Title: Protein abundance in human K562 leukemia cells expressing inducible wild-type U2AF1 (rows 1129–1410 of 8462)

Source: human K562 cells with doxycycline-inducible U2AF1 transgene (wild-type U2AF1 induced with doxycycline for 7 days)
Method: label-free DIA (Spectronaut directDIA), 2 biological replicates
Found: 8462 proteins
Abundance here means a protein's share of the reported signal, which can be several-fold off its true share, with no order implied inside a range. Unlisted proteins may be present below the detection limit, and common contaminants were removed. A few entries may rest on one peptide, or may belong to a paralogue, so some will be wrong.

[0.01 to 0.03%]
gene,protein id,protein name
ABCF2,Q9UG63,ATP-binding cassette sub-family F member 2
ACSL3,O95573,Fatty acid CoA ligase Acsl3
ACTG1,P63261,"Actin, cytoplasmic 2"
ADSL,P30566,Adenylosuccinate lyase
AGPAT1,Q99943,1-acyl-sn-glycerol-3-phosphate acyltransferase alpha
AIFM1,O95831,"Apoptosis-inducing factor 1, mitochondrial"
AIP,O00170,AH receptor-interacting protein
AKR7A2,O43488,Aflatoxin B1 aldehyde reductase member 2
AMPD2,Q01433,AMP deaminase 2
ANAPC1,Q9H1A4,Anaphase-promoting complex subunit 1
APOO,Q9BUR5,MICOS complex subunit MIC26
ARFGEF1,Q9Y6D6,Brefeldin A-inhibited guanine nucleotide-exchange protein 1
ARHGAP10,A1A4S6,Rho GTPase-activating protein 10
ARPC5L,Q9BPX5,Actin-related protein 2/3 complex subunit 5-like protein
ARPP19,P56211,cAMP-regulated phosphoprotein 19
ATP6V0D1,P61421,V-type proton ATPase subunit d 1
ATXN10,Q9UBB4,Ataxin-10
ATXN2L,Q8WWM7,Ataxin-2-like protein
BCAP31,P51572,B-cell receptor-associated protein 31
CAND2,O75155,Cullin-associated NEDD8-dissociated protein 2
CARM1,Q86X55,Histone-arginine methyltransferase CARM1
CASP3,P42574,Caspase-3
CCDC88C,Q9P219,Protein Daple
CCNB1,P14635,G2/mitotic-specific cyclin-B1
CCS,O14618,Copper chaperone for superoxide dismutase
CDK11B,P21127,Cyclin-dependent kinase 11B
CEBPZ,Q03701,CCAAT/enhancer-binding protein zeta
CELF2,O95319,CUGBP Elav-like family member 2
CHORDC1,Q9UHD1,Cysteine and histidine-rich domain-containing protein 1
CIAPIN1,Q6FI81,Anamorsin
CISD2,Q8N5K1,CDGSH iron-sulfur domain-containing protein 2
COIL,P38432,Coilin
COPG1,Q9Y678,Coatomer subunit gamma-1
CPSF2,Q9P2I0,Cleavage and polyadenylation specificity factor subunit 2
CPSF3,Q9UKF6,Cleavage and polyadenylation specificity factor subunit 3
CSDE1,O75534,Cold shock domain-containing protein E1
CSNK2B,P67870,Casein kinase II subunit beta
CTPS1,P17812,CTP synthase 1
CTPS2,Q9NRF8,CTP synthase 2
CWC15,Q9P013,Spliceosome-associated protein CWC15 homolog
CYFIP1,Q7L576,Cytoplasmic FMR1-interacting protein 1
DARS2,Q6PI48,"Aspartate--tRNA ligase, mitochondrial"
DBNL,Q9UJU6,Drebrin-like protein
DCTN1,Q14203,Dynactin subunit 1
DDI2,Q5TDH0,Protein DDI1 homolog 2
DDX24,Q9GZR7,ATP-dependent RNA helicase DDX24
DDX27,Q96GQ7,Probable ATP-dependent RNA helicase DDX27
DDX42,Q86XP3,ATP-dependent RNA helicase DDX42
DDX46,Q7L014,Probable ATP-dependent RNA helicase DDX46
DDX50,Q9BQ39,ATP-dependent RNA helicase DDX50
DDX56,Q9NY93,Probable ATP-dependent RNA helicase DDX56
DENR,O43583,Density-regulated protein
DHFR,P00374,Dihydrofolate reductase
DLST,P36957,"Dihydrolipoyllysine-residue succinyltransferase component of 2-oxoglutarate dehydrogenase complex, mitochondrial"
DNAAF5,Q86Y56,Dynein axonemal assembly factor 5
DNAJA3,Q96EY1,"DnaJ homolog subfamily A member 3, mitochondrial"
DNAJB1,P25685,DnaJ homolog subfamily B member 1
DNAJC2,Q99543,DnaJ homolog subfamily C member 2
DNAJC7,Q99615,DnaJ homolog subfamily C member 7
DNPEP,Q9ULA0,Aspartyl aminopeptidase
DPH6,Q7L8W6,Diphthine--ammonia ligase
DPM1,O60762,Dolichol-phosphate mannosyltransferase subunit 1
DPY30,Q9C005,Protein dpy-30 homolog
DSTN,P60981,Destrin
DUS4L,O95620,tRNA-dihydrouridine(20a/20b) synthase [NAD(P)+]-like
ECPAS,Q5VYK3,Proteasome adapter and scaffold protein ECM29
EDC4,Q6P2E9,Enhancer of mRNA-decapping protein 4
EHD1,Q9H4M9,EH domain-containing protein 1
EIF1AX,P47813,"Eukaryotic translation initiation factor 1A, X-chromosomal"
EIF2B1,Q14232,Translation initiation factor eIF2B subunit alpha
EIF3L,Q9Y262,Eukaryotic translation initiation factor 3 subunit L
EIF4E,P06730,Eukaryotic translation initiation factor 4E
EMD,P50402,Emerin
EPB41,P11171,Protein 4.1
EPHX1,P07099,Epoxide hydrolase 1
EPS15,P42566,Epidermal growth factor receptor substrate 15
ESYT2,A0FGR8,Extended synaptotagmin-2
EXOSC1,Q9Y3B2,Exosome complex component CSL4
EXOSC4,Q9NPD3,Exosome complex component RRP41
EXOSC8,Q96B26,Exosome complex component RRP43
FAF1,Q9UNN5,FAS-associated factor 1
FKBP1A,P62942,Peptidyl-prolyl cis-trans isomerase FKBP1A
FKBP5,Q13451,Peptidyl-prolyl cis-trans isomerase FKBP5
FUBP3,Q96I24,Far upstream element-binding protein 3
FXR2,P51116,RNA-binding protein FXR2
G3BP2,Q9UN86,Ras GTPase-activating protein-binding protein 2
GEMIN5,Q8TEQ6,Gem-associated protein 5
GET4,Q7L5D6,Golgi to ER traffic protein 4 homolog
GFUS,Q13630,GDP-L-fucose synthase
GNB1L,Q9BYB4,Guanine nucleotide-binding protein subunit beta-like protein 1
GNL1,P36915,Guanine nucleotide-binding protein-like 1
GOLGA2,Q08379,Golgin subfamily A member 2
GOLGA3,Q08378,Golgin subfamily A member 3
GORASP2,Q9H8Y8,Golgi reassembly-stacking protein 2
GPKOW,Q92917,G-patch domain and KOW motifs-containing protein
GPS1,Q13098,COP9 signalosome complex subunit 1
GRHPR,Q9UBQ7,Glyoxylate reductase/hydroxypyruvate reductase
GSPT2,Q8IYD1,Eukaryotic peptide chain release factor GTP-binding subunit ERF3B
GSTK1,Q9Y2Q3,Glutathione S-transferase kappa 1
GTF2I,P78347,General transcription factor II-I
H3C15,Q71DI3,Histone H3.2
HACD3,Q9P035,Very-long-chain (3R)-3-hydroxyacyl-CoA dehydratase 3
HARS1,P12081,"Histidine--tRNA ligase, cytoplasmic"
HDDC2,Q7Z4H3,5'-deoxynucleotidase HDDC2
HDGFL2,Q7Z4V5,Hepatoma-derived growth factor-related protein 2
HGH1,Q9BTY7,Protein HGH1 homolog
HM13,Q8TCT9,Signal peptide peptidase
HPCAL1,P37235,Hippocalcin-like protein 1
HPRT1,P00492,Hypoxanthine-guanine phosphoribosyltransferase
HSD17B12,Q53GQ0,Very-long-chain 3-oxoacyl-CoA reductase
HSPA4L,O95757,Heat shock 70 kDa protein 4L
HUWE1,Q7Z6Z7,E3 ubiquitin-protein ligase HUWE1
IDH1,O75874,Isocitrate dehydrogenase [NADP] cytoplasmic
IDH3A,P50213,"Isocitrate dehydrogenase [NAD] subunit alpha, mitochondrial"
IER3IP1,Q9Y5U9,Immediate early response 3-interacting protein 1
IMP3,Q9NV31,U3 small nucleolar ribonucleoprotein protein IMP3
IPO4,Q8TEX9,Importin-4
ISYNA1,Q9NPH2,Inositol-3-phosphate synthase 1
ITGB5,P18084,Integrin beta-5
KPNA4,O00629,Importin subunit alpha-3
LAMTOR1,Q6IAA8,Ragulator complex protein LAMTOR1
LAP3,P28838,Cytosol aminopeptidase
LETM1,O95202,Mitochondrial proton/calcium exchanger protein
LMAN1,P49257,Protein ERGIC-53
LMAN2,Q12907,Vesicular integral-membrane protein VIP36
LSM2,Q9Y333,U6 snRNA-associated Sm-like protein LSm2
LTA4H,P09960,Leukotriene A-4 hydrolase
LUC7L,Q9NQ29,Putative RNA-binding protein Luc7-like 1
LUC7L3,O95232,Luc7-like protein 3
LYAR,Q9NX58,Cell growth-regulating nucleolar protein
LYPLAL1,Q5VWZ2,Lysophospholipase-like protein 1
MAGED2,Q9UNF1,Melanoma-associated antigen D2
MAP1A,P78559,Microtubule-associated protein 1A
MAP1LC3B2/MAP1LC3B,A6NCE7,Microtubule-associated protein 1 light chain 3 beta 2
MAP2K2,P36507,Dual specificity mitogen-activated protein kinase kinase 2
MDN1,Q9NU22,Midasin
MGST3,O14880,"Glutathione S-transferase 3, mitochondrial"
MKI67,P46013,Proliferation marker protein Ki-67
MRGPRG,Q86SM5,Mas-related G-protein coupled receptor member G
MRI1,Q9BV20,Methylthioribose-1-phosphate isomerase
MRPL46,Q9H2W6,Large ribosomal subunit protein mL46
MSH2,P43246,DNA mismatch repair protein Msh2
MSH6,P52701,DNA mismatch repair protein Msh6
MTHFD2,P13995,"Bifunctional methylenetetrahydrofolate dehydrogenase/cyclohydrolase, mitochondrial"
MTX1,Q13505,Metaxin-1
MYH14,Q7Z406,Myosin-14
NAPA,P54920,Alpha-soluble NSF attachment protein
NDC80,O14777,Kinetochore protein NDC80 homolog
NDUFB1,O75438,NADH dehydrogenase [ubiquinone] 1 beta subcomplex subunit 1
NDUFC2,O95298,NADH dehydrogenase [ubiquinone] 1 subunit C2
NDUFV1,P49821,"NADH dehydrogenase [ubiquinone] flavoprotein 1, mitochondrial"
NHP2,Q9NX24,H/ACA ribonucleoprotein complex subunit 2
NIPSNAP2,O75323,Protein NipSnap homolog 2
NOC2L,Q9Y3T9,Nucleolar complex protein 2 homolog
NPLOC4,Q8TAT6,Nuclear protein localization protein 4 homolog
NQO2,P16083,Ribosyldihydronicotinamide dehydrogenase [quinone]
NSA2,O95478,Ribosome biogenesis protein NSA2 homolog
NUDCD1,Q96RS6,NudC domain-containing protein 1
NUP153,P49790,Nuclear pore complex protein Nup153
NUP155,O75694,Nuclear pore complex protein Nup155
NUP160,Q12769,Nuclear pore complex protein Nup160
NUP210,Q8TEM1,Nuclear pore membrane glycoprotein 210
NUP214,P35658,Nuclear pore complex protein Nup214
NUP85,Q9BW27,Nuclear pore complex protein Nup85
NUP88,Q99567,Nuclear pore complex protein Nup88
OCIAD1,Q9NX40,OCIA domain-containing protein 1
OPA3,Q9H6K4,Optic atrophy 3 protein
OSBP,P22059,Oxysterol-binding protein 1
PAAF1,Q9BRP4,Proteasomal ATPase-associated factor 1
PAFAH1B1,P43034,Platelet-activating factor acetylhydrolase IB subunit beta
PAIP1,Q9H074,Polyadenylate-binding protein-interacting protein 1
PCK2,Q16822,"Phosphoenolpyruvate carboxykinase [GTP], mitochondrial"
PCNP,Q8WW12,PEST proteolytic signal-containing nuclear protein
PDCD10,Q9BUL8,Programmed cell death protein 10
PDHB,P11177,"Pyruvate dehydrogenase E1 component subunit beta, mitochondrial"
PDLIM4,P50479,PDZ and LIM domain protein 4
PDLIM7,Q9NR12,PDZ and LIM domain protein 7
PDS5B,Q9NTI5,Sister chromatid cohesion protein PDS5 homolog B
PDXK,O00764,Pyridoxal kinase
PFDN1,O60925,Prefoldin subunit 1
PFDN5,Q99471,Prefoldin subunit 5
PGM3,O95394,Phosphoacetylglucosamine mutase
PHC2,Q8IXK0,Polyhomeotic-like protein 2
PICALM,Q13492,Phosphatidylinositol-binding clathrin assembly protein
PKN1,Q16512,Serine/threonine-protein kinase N1
PMPCA,Q10713,Mitochondrial-processing peptidase subunit alpha
POLR2B,P30876,DNA-directed RNA polymerase II subunit RPB2
POTEF,A5A3E0,POTE ankyrin domain family member F
PPIG,Q13427,Peptidyl-prolyl cis-trans isomerase G
PPIH,O43447,Peptidyl-prolyl cis-trans isomerase H
PPIL1,Q9Y3C6,Peptidyl-prolyl cis-trans isomerase-like 1
PPP1R7,Q15435,Protein phosphatase 1 regulatory subunit 7
PRAMEF33,A0A0G2JMD5,PRAME family member 33
PREP,P48147,Prolyl endopeptidase
PRPF3,O43395,U4/U6 small nuclear ribonucleoprotein Prp3
PRPF4,O43172,U4/U6 small nuclear ribonucleoprotein Prp4
PSMD4,P55036,26S proteasome non-ATPase regulatory subunit 4
PSMD8,P48556,26S proteasome non-ATPase regulatory subunit 8
PSMF1,Q92530,Proteasome inhibitor PI31 subunit
PSMG2,Q969U7,Proteasome assembly chaperone 2
PWP2,Q15269,Periodic tryptophan protein 2 homolog
QKI,Q96PU8,KH domain-containing RNA-binding protein QKI
RAB10,P61026,Ras-related protein Rab-10
RAB18,Q9NP72,Ras-related protein Rab-18
RAB27A,P51159,Ras-related protein Rab-27A
RAB2A,P61019,Ras-related protein Rab-2A
RAB3GAP2,Q9H2M9,Rab3 GTPase-activating protein non-catalytic subunit
RABL6,Q3YEC7,Rab-like protein 6
RBM10,P98175,RNA-binding protein 10
RBM25,P49756,RNA-binding protein 25
RBX1,P62877,E3 ubiquitin-protein ligase RBX1
RCL1,Q9Y2P8,RNA 3'-terminal phosphate cyclase-like protein
RHOA,P61586,Transforming protein RhoA
RHOG,P84095,Rho-related GTP-binding protein RhoG
RNASEH2A,O75792,Ribonuclease H2 subunit A
RNF126,Q9BV68,E3 ubiquitin-protein ligase RNF126
RNF213,Q63HN8,E3 ubiquitin-protein ligase RNF213
RPA3,P35244,Replication protein A 14 kDa subunit
RPF2,Q9H7B2,Ribosome production factor 2 homolog
RPRD1B,Q9NQG5,Regulation of nuclear pre-mRNA domain-containing protein 1B
RRP9,O43818,U3 small nucleolar RNA-interacting protein 2
SACM1L,Q9NTJ5,Phosphatidylinositol-3-phosphatase SAC1
SAR1A,Q9NR31,Small COPII coat GTPase SAR1A
SCAF4,O95104,SR-related and CTD-associated factor 4
SDF2L1,Q9HCN8,Stromal cell-derived factor 2-like protein 1
SEC23B,Q15437,Protein transport protein Sec23B
SEC61A1,P61619,Protein transport protein Sec61 subunit alpha isoform 1
SENP6,Q9GZR1,Sentrin-specific protease 6
SEPHS1,P49903,"Selenide, water dikinase 1"
SLC25A6,P12236,ADP/ATP translocase 3
SLC29A1,Q99808,Equilibrative nucleoside transporter 1
SLC2A3,P11169,"Solute carrier family 2, facilitated glucose transporter member 3"
SLC7A5,Q01650,Large neutral amino acids transporter small subunit 1
SMC1A,Q14683,Structural maintenance of chromosomes protein 1A
SMCHD1,A6NHR9,Structural maintenance of chromosomes flexible hinge domain-containing protein 1
SMG9,Q9H0W8,Nonsense-mediated mRNA decay factor SMG9
SNRPB2,P08579,U2 small nuclear ribonucleoprotein B''
SPC24,Q8NBT2,Kinetochore protein Spc24
SPN,P16150,Leukosialin
SRP54,P61011,Signal recognition particle subunit SRP54
SRSF5,Q13243,Serine/arginine-rich splicing factor 5
STING1,Q86WV6,Stimulator of interferon genes protein
STRAP,Q9Y3F4,Serine-threonine kinase receptor-associated protein
STT3B,Q8TCJ2,Dolichyl-diphosphooligosaccharide--protein glycosyltransferase subunit STT3B
STX7,O15400,Syntaxin-7
SUCLA2,Q9P2R7,"Succinate--CoA ligase [ADP-forming] subunit beta, mitochondrial"
TARDBP,Q13148,TAR DNA-binding protein 43
TGM2,P21980,Protein-glutamine gamma-glutamyltransferase 2
TIMM13,Q9Y5L4,Mitochondrial import inner membrane translocase subunit Tim13
TIMM50,Q3ZCQ8,Mitochondrial import inner membrane translocase subunit TIM50
TMEM177,Q53S58,Transmembrane protein 177
TMOD3,Q9NYL9,Tropomodulin-3
TMUB1,Q9BVT8,Transmembrane and ubiquitin-like domain-containing protein 1
TOMM34,Q15785,Mitochondrial import receptor subunit TOM34
TOMM7,Q9P0U1,Mitochondrial import receptor subunit TOM7 homolog
TPP1,O14773,Tripeptidyl-peptidase 1
TPP2,P29144,Tripeptidyl-peptidase 2
TRA2A,Q13595,Transformer-2 protein homolog alpha
TRIM24,O15164,Transcription intermediary factor 1-alpha
TRIM25,Q14258,E3 ubiquitin/ISG15 ligase TRIM25
TYMS,P04818,Thymidylate synthase
UBAP2L,Q14157,Ubiquitin-associated protein 2-like
UBE2D2,P62837,Ubiquitin-conjugating enzyme E2 D2
UBL4A,P11441,Ubiquitin-like protein 4A
UBXN1,Q04323,UBX domain-containing protein 1
UCHL3,P15374,Ubiquitin carboxyl-terminal hydrolase isozyme L3
UFM1,P61960,Ubiquitin-fold modifier 1
UGGT1,Q9NYU2,UDP-glucose:glycoprotein glucosyltransferase 1
UGP2,Q16851,UTP--glucose-1-phosphate uridylyltransferase
UROD,P06132,Uroporphyrinogen decarboxylase
USP11,P51784,Ubiquitin carboxyl-terminal hydrolase 11
UTP11,Q9Y3A2,Probable U3 small nucleolar RNA-associated protein 11
UTP18,Q9Y5J1,U3 small nucleolar RNA-associated protein 18 homolog
VPS29,Q9UBQ0,Vacuolar protein sorting-associated protein 29
WBP11,Q9Y2W2,WW domain-binding protein 11
WDR18,Q9BV38,WD repeat-containing protein 18
WDR36,Q8NI36,WD repeat-containing protein 36
WDR5,P61964,WD repeat-containing protein 5
XPOT,O43592,Exportin-T
ZC3H15,Q8WU90,Zinc finger CCCH domain-containing protein 15
ZNF207,O43670,BUB3-interacting and GLEBS motif-containing protein ZNF207
ZNRD2,O60232,Protein ZNRD2